**60S ribosomal protein L13 (RPL13), Equus caballus**

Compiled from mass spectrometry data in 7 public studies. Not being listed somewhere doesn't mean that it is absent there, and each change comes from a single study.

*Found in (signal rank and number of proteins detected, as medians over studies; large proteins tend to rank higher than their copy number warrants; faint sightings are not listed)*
- articular cartilage	rank 120 of 3000 (1 study)
- dental pulp	rank 180 of 880 (1 study)
- endometrium	rank 440 of 2000 (1 study)
- right atrium	rank 700 of 4800 (1 study)
- deep digital flexor tendon	rank 690 of 3900 (1 study)
- common digital extensor tendon	rank 710 of 3800 (1 study)
- superficial digital flexor tendon	rank 820 of 4600 (1 study)
- right ventricle	rank 830 of 4600 (1 study)
- left ventricle	rank 840 of 4500 (1 study)
- left atrium	rank 800 of 3500 (2 studies, 720 to 880)
- myofibroblasts	rank 1100 of 3200 (1 study)